## PUM2 Pumilio homolog 2, Homo sapiens (entries 1 to 230 of 461)

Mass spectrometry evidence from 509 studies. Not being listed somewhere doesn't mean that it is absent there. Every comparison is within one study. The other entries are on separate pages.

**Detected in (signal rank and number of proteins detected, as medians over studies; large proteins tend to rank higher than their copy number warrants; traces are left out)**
  OV81.2 cells	no. 690 of 7200 (1 study)
  OV231 cells	no. 710 of 7200 (1 study)
  PEO1 cells	no. 690 of 6300 (1 study)
  T2 cells	no. 850 of 4700 (1 study)
  NALM-6 cells	no. 1200 of 8100 (1 study)
  D283 Med cells	no. 1500 of 9600 (1 study)
  patient-derived glioblastoma cells	no. 1100 of 4100 (1 study)
  SEM cells	no. 1700 of 8100 (1 study)
  CD4+ CAR-T cells	no. 1400 of 5100 (1 study)
  HLE-B3 cells	no. 1400 of 4600 (1 study)
  MAST109 cells	no. 1900 of 8700 (1 study)
  breast cell lines	no. 990 of 2300 (1 study)
  KCNR cells	no. 2000 of 8700 (1 study)
  1321N1 cells	no. 2300 of 11000 (1 study)
  A2780 cells	no. 1900 of 7600 (2 studies, 500 to 3300)
  NBL-S cells	no. 1400 of 3900 (1 study)
  OVCAR-3 cells	no. 2200 of 8700 (2 studies, 540 to 3800)
  JJN-3 cells	no. 2200 of 8400 (1 study)
  NCI-H929 cells	no. 2200 of 8500 (1 study)
  LM2 cells	no. 2100 of 7400 (1 study)
  Mast97 cells	no. 2300 of 8700 (1 study)
  coronary artery smooth muscle cells	no. 1500 of 3400 (1 study)
  CD4+ T cells	no. 2300 of 7700 (2 studies, 1800 to 2700)
  intestinal organoid monolayers (Homo sapiens with microbial community)	no. 2100 of 6300 (1 study)
  OCI-Ly1 cells	no. 2300 of 7900 (1 study)
  intestinal organoid monolayers	no. 2100 of 6300 (1 study)
  MNT-1 cells	no. 2000 of 5800 (2 studies, 1800 to 2300)
  NLF cells	no. 1600 of 3600 (1 study)
  NB1 cells	no. 2500 of 8300 (2 studies, 1600 to 3400)
  MFM223 and MDA-MB-231 cells	no. 2300 of 6900 (1 study)
  iPSC-derived retinal pigment epithelium	no. 2400 of 7600 (1 study)
  RC-K8 cells	no. 2500 of 7800 (1 study)
  LS180 cells	no. 2900 of 11000 (1 study)
  T cells	no. 2100 of 5100 (3 studies, 1800 to 2400)
  skin tumor	no. 2400 of 6500 (1 study)
  Merkel cell carcinoma xenograft tumor (Homo sapiens with Mus musculus)	no. 3000 of 11000 (1 study)
  pelvis bone marrow	no. 2200 of 5500 (1 study)
  DKFZ-BT40 cells	no. 2200 of 5600 (1 study)
  COR-L24 cells	no. 2800 of 8500 (1 study)
  TIG-3 cells	no. 2500 of 6700 (1 study)
  chronic lymphocytic leukemia cells	no. 1700 of 3000 (1 study)
  RKO cells	no. 2600 of 7000 (5 studies, 1200 to 4300)
  iPSC-derived cardiomyocytes	no. 2900 of 8600 (2 studies, 1800 to 3900)
  KBM-7 cells	no. 2700 of 7500 (1 study)
  fibroblasts	no. 2700 of 7600 (1 study)
  lymphoma cell lines	no. 3000 of 9100 (1 study)
  KM12 cells	no. 2600 of 6700 (1 study)
  induced regulatory T cells	no. 1900 of 3500 (1 study)
  MEL202 R625G-DEG cells	no. 2900 of 7900 (1 study)
  activated CD4+ T cells	no. 1900 of 3400 (1 study)
  H1792 cells	no. 1700 of 2900 (1 study)
  Kasumi-1 cells	no. 2300 of 5000 (2 studies, 1600 to 3000)
  OE33 cells	no. 2200 of 4600 (2 studies, 1800 to 2600)
  Ramos cells	no. 2700 of 6700 (2 studies, 2400 to 2900)
  U1 cells (Homo sapiens with Human immunodeficiency virus 1)	no. 2600 of 6400 (1 study)
  BE(2)-C cells	no. 2400 of 5400 (2 studies, 1600 to 3300)
  MD55A3 cells	no. 2900 of 7700 (1 study)
  EBC-1 cells	no. 2800 of 7100 (1 study)
  embryoid bodies	no. 2800 of 7200 (1 study)
  HCT-15 cells	no. 2600 of 5900 (2 studies, 1900 to 3300)
  brain	no. 2700 of 6300 (1 study)
  SH-SY5Y cells	no. 2900 of 7500 (12 studies, middle half 2200 to 3500)
  DU145 cells	no. 2700 of 6200 (2 studies)
  DLD-1 cells	no. 3200 of 8900 (3 studies, 2600 to 4600)
  ML-2 cells	no. 2600 of 5800 (1 study)
  HMy2.C1R cells	no. 3000 of 7700 (1 study)
  neural progenitor cells	no. 2900 of 7300 (3 studies, 2700 to 3600)
  HK-2 cells	no. 2300 of 4600 (2 studies, 1700 to 2900)
  SK-MEL-28 cells	no. 3600 of 11000 (1 study)
  AMO-1 cells	no. 2200 of 3900 (2 studies, 1500 to 2900)
  TT cells	no. 3100 of 8100 (1 study)
  H441 cells	no. 3000 of 7600 (1 study)
  A549-ACE2 cells (Homo sapiens with Severe acute respiratory syndrome-related coronavirus)	no. 2600 of 5700 (1 study)
  1BR3-hTERT cells	no. 3000 of 7400 (1 study)
  skin-derived mast cells	no. 2200 of 4100 (1 study)
  NB4 cells	no. 2700 of 6000 (1 study)
  glioma stem cells	no. 3300 of 8500 (2 studies, 1600 to 5000)
  HL-60 cells	no. 2700 of 5800 (2 studies, 2400 to 3100)
  pancreas	no. 2700 of 5500 (2 studies, 2300 to 3000)
  293T cells	no. 3100 of 7600 (1 study)
  RS4;11 cells	no. 2700 of 5800 (1 study)
  A549-ACE2 cells (Homo sapiens with Severe acute respiratory syndrome coronavirus 2)	no. 2700 of 5700 (1 study)
  SCC-25 cells	no. 2100 of 3300 (1 study)
  MM6 cells	no. 2800 of 5900 (1 study)
  OMM2.5 cells	no. 2100 of 3400 (1 study)
  cultured cancer cells	no. 3300 of 8300 (1 study)
  293T cells (Homo sapiens with Severe acute respiratory syndrome coronavirus 2)	no. 3200 of 7600 (1 study)
  kidney tubules	no. 2600 of 5000 (1 study)
  LNCaP AI cells	no. 3000 of 6700 (1 study)
  peripheral blood mononuclear cells	no. 2900 of 6300 (3 studies, 2700 to 3500)
  foreskin fibroblasts	no. 3100 of 7200 (1 study)
  HSC-6 cells	no. 2100 of 3200 (1 study)
  EOL-1 cells	no. 2800 of 5900 (1 study)
  induced pluripotent stem cells	no. 3300 of 7800 (11 studies, middle half 2400 to 4100)
  prostate cancer cells	no. 3600 of 9600 (1 study)
  tonsil	no. 2600 of 5000 (1 study)
  embryonic stem cells	no. 3500 of 9000 (3 studies, 2800 to 3600)
  A549-ACE2 cells	no. 2800 of 5700 (1 study)
  MOLM-13 cells	no. 3300 of 7600 (2 studies, 3200 to 3400)
  LP-1 cells	no. 3400 of 8100 (1 study)
  PC-3 cells	no. 3100 of 7000 (4 studies, 2200 to 5000)
  iPSC-derived neurons	no. 3300 of 7500 (4 studies, 1700 to 4500)
  SKM-1 cells	no. 2900 of 6000 (1 study)
  MIA PaCa-2 cells	no. 3100 of 6500 (6 studies, 2900 to 4400)
  temporal cortex	no. 2800 of 5300 (1 study)
  SK-N-BE(2) cells (Homo sapiens with Human alphaherpesvirus 3)	no. 2900 of 5600 (1 study)
  induced neurons	no. 3300 of 7600 (3 studies, 1900 to 5000)
  T-ALL cells	no. 3300 of 7500 (1 study)
  LGG275 astrocytoma cells	no. 2800 of 5300 (1 study)
  OCI-AML5 cells	no. 2900 of 5900 (1 study)
  SET-2 cells	no. 3000 of 5900 (1 study)
  Jurkat cells	no. 3100 of 6500 (13 studies, middle half 2100 to 3300)
  SK-N-SH cells (Homo sapiens with Severe acute respiratory syndrome coronavirus 2)	no. 2600 of 4600 (1 study)
  QH cells	no. 2300 of 3500 (1 study)
  MCF-7 cells	no. 3300 of 7400 (9 studies, middle half 3100 to 3500)
  SIG-M5 cells	no. 3000 of 5800 (1 study)
  ME-1 cells	no. 2900 of 5800 (1 study)
  U937 cells	no. 3000 of 6100 (4 studies, 2800 to 3400)
  SK-MEL-147 cells	no. 3500 of 8000 (1 study)
  MOLT-4 cells	no. 2900 of 5600 (2 studies)
  U2OS cells	no. 3300 of 7400 (9 studies, middle half 2200 to 3900)
  RPMI-8226 cells	no. 3100 of 6200 (2 studies, 2800 to 3300)
  K562 cells	no. 3200 of 6900 (17 studies, middle half 2900 to 3700)
  pancreatic cancer cells	no. 3300 of 7000 (2 studies, 2400 to 4100)
  HaCaT cells (Homo sapiens with Human alphaherpesvirus 1)	no. 3000 of 5800 (1 study)
  K029A cells	no. 3200 of 6600 (1 study)
  MDA-MB-468 cells	no. 4100 of 11000 (1 study)
  SK-N-BE(2) cells	no. 3200 of 6600 (2 studies, 2600 to 3700)
  OCI-AML3 cells	no. 3000 of 6000 (1 study)
  THP-1 macrophages (Homo sapiens with Vaccinia virus)	no. 3300 of 7200 (1 study)
  medulloblastoma tumor	no. 3600 of 8300 (1 study)
  P12-ICHIKAWA cells	no. 2300 of 3300 (1 study)
  OVCAR-8 cells	no. 3200 of 6600 (1 study)
  BxPC-3 cells	no. 2300 of 3400 (1 study)
  skin	no. 2900 of 5200 (1 study)
  BeWo b30 cells	no. 2300 of 3400 (1 study)
  HSB-2 cells	no. 2300 of 3300 (1 study)
  AC16 cells	no. 3200 of 6500 (2 studies)
  Huh7 cells (Homo sapiens with Severe acute respiratory syndrome coronavirus 2)	no. 3500 of 7600 (1 study)
  MM.1S cells	no. 3100 of 5900 (7 studies, 1400 to 3400)
  BT-20 cells	no. 3600 of 8100 (1 study)
  HCT116 cells	no. 3300 of 6700 (16 studies, middle half 3000 to 3500)
  HaCaT cells	no. 3700 of 8400 (3 studies, 3000 to 4300)
  PL-21 cells	no. 3000 of 5700 (1 study)
  HFFF-TERT fibroblasts (Homo sapiens with Human betaherpesvirus 5)	no. 3400 of 7000 (2 studies, 2500 to 4200)
  H460 cells	no. 3300 of 6500 (1 study)
  22Rv1 cells	no. 3100 of 6000 (5 studies, 1700 to 4500)
  A549 cells	no. 3400 of 6900 (21 studies, middle half 2900 to 4100)
  NT2-D1 cells	no. 2900 of 5000 (1 study)
  DKFZ-BT66 cells	no. 3100 of 5700 (1 study)
  CD34+ hematopoietic stem/progenitor cells	no. 3400 of 7000 (1 study)
  THP-1 macrophages	no. 3000 of 5500 (3 studies, 570 to 3200)
  MV4-11 cells	no. 3400 of 7000 (4 studies, 3100 to 4400)
  MDA-MB-231 cells	no. 3200 of 6200 (11 studies, middle half 2500 to 3300)
  vertebra bone marrow	no. 3000 of 5400 (1 study)
  HMC3 cells	no. 3700 of 8100 (2 studies, 3300 to 4100)
  diffuse intrinsic pontine glioma cells	no. 2600 of 4100 (1 study)
  HEK293 cells	no. 3500 of 7100 (25 studies, middle half 2800 to 4100)
  NCI-H2030 cells	no. 3100 of 5600 (2 studies)
  U-87 MG cells	no. 3700 of 7900 (2 studies, 3100 to 4200)
  KG-1a cells	no. 3200 of 6000 (1 study)
  pancreatic neuroendocrine neoplasm	no. 3500 of 7000 (1 study)
  Ishikawa cells	no. 3400 of 6800 (1 study)
  Panc 10.05 cells	no. 3100 of 5500 (1 study)
  trophectoderm-like cells	no. 3900 of 8600 (1 study)
  colorectal cancer organoids	no. 3300 of 6300 (2 studies, 2900 to 3800)
  cervical squamous cell carcinoma cells	no. 3300 of 6300 (1 study)
  pluripotent stem cells	no. 3200 of 5600 (1 study)
  VCaP cells	no. 3500 of 7100 (1 study)
  LOUCY cells	no. 2500 of 3600 (1 study)
  SU.86.86 cells	no. 3700 of 7900 (1 study)
  Mono-Mac-6 cells	no. 3300 of 6000 (1 study)
  SD-1 cells	no. 3200 of 5700 (1 study)
  TEX cells	no. 3500 of 6800 (1 study)
  bone marrow plasma cells	no. 3000 of 4900 (2 studies, 2100 to 3900)
  A549 cells (Homo sapiens with Simian adenovirus Y25 with Severe acute respiratory syndrome coronavirus 2)	no. 3400 of 6400 (1 study)
  HT-1080 cells	no. 3800 of 8200 (1 study)
  LPS141 cells	no. 3400 of 6600 (1 study)
  iPSC-derived cardiac cells	no. 3500 of 6800 (1 study)
  A431 cells	no. 3800 of 8000 (2 studies, 3400 to 4200)
  PLB-985 cells	no. 3300 of 5900 (1 study)
  A549-hACE2 cells	no. 3500 of 6700 (1 study)
  memory T cells	no. 3200 of 5500 (1 study)
  urothelial cells (Homo sapiens with BK polyomavirus)	no. 3700 of 7500 (1 study)
  Flp-In T-REx 293 cells	no. 3900 of 8300 (1 study)
  A549-hACE2 cells (Homo sapiens with Severe acute respiratory syndrome coronavirus 2)	no. 3500 of 6700 (1 study)
  urothelial cells	no. 3700 of 7500 (1 study)
  KG-1 cells	no. 3300 of 6000 (1 study)
  GSC456 glioblastoma stem cells	no. 3600 of 7000 (1 study)
  THP-1 cells	no. 3400 of 6100 (7 studies, 1700 to 4000)
  neurons	no. 3300 of 5800 (1 study)
  melanoma	no. 3700 of 7400 (2 studies, 3300 to 4100)
  renal proximal tubular epithelial cells	no. 3700 of 7500 (1 study)
  HT-29 cells	no. 3900 of 8300 (4 studies, 2100 to 4200)
  HepG2 cells	no. 3800 of 7800 (11 studies, middle half 3500 to 4700)
  A375 cells	no. 3400 of 6200 (9 studies, middle half 3200 to 3600)
  HFFF-TERT fibroblasts (Homo sapiens with Vaccinia virus)	no. 3600 of 6900 (2 studies, 3200 to 4000)
  HEL92.1.7 cells	no. 3300 of 5800 (1 study)
  AsPC-1 cells	no. 3600 of 6700 (1 study)
  HEK293T cells	no. 3700 of 7300 (17 studies, middle half 2500 to 4000)
  SK-MEL-2 cells	no. 3500 of 6600 (1 study)
  PSN1 cells	no. 4100 of 8900 (1 study)
  KM12L4a cells	no. 3300 of 5600 (1 study)
  cortical organoids	no. 3400 of 6100 (1 study)
  HFFF-TERT fibroblasts	no. 3600 of 6900 (2 studies, 3200 to 4100)
  UT-7 cells	no. 3400 of 5900 (1 study)
  peripheral blood leukemia cells	no. 3300 of 5500 (1 study)
  neutrophils	no. 3100 of 5000 (1 study)
  BLM cells	no. 3900 of 7700 (1 study)
  JeKo-1 cells	no. 3300 of 5500 (1 study)
  mesenchymal stem cells	no. 3700 of 6900 (2 studies, 3100 to 4300)
  renal proximal tubular epithelial cells (Homo sapiens with BK polyomavirus)	no. 3800 of 7500 (1 study)
  HEL cells	no. 3300 of 5500 (1 study)
  A673 cells	no. 3400 of 5900 (2 studies, 3100 to 3800)
  peripheral blood AML blasts	no. 3300 of 5500 (1 study)
  BJ-5ta cells	no. 3600 of 6400 (1 study)
  Hep3B2.1-7 cells	no. 3600 of 6600 (1 study)
  ERα-CALUX cells	no. 3100 of 4700 (1 study)
  double-positive cells	no. 3400 of 5800 (1 study)
  iPSC-derived neural cells	no. 4100 of 8300 (1 study)
  HEK293A cells	no. 3000 of 4400 (1 study)
  proximal tubular epithelial cells	no. 3600 of 6400 (1 study)
  PNT1A cells	no. 3300 of 5300 (1 study)
  colon cancer cells	no. 3500 of 6100 (1 study)
  BT40 cells	no. 3100 of 4600 (1 study)
  liver sinusoidal endothelial cells	no. 3800 of 6800 (1 study)
  PANC-1 cells	no. 3800 of 7200 (4 studies, 3600 to 4400)
  bladder cancer cell lines	no. 3200 of 4900 (1 study)
  medulloblastoma	no. 4000 of 7700 (2 studies, 3500 to 4400)
  GAMG cells	no. 3800 of 7000 (2 studies, 3400 to 4200)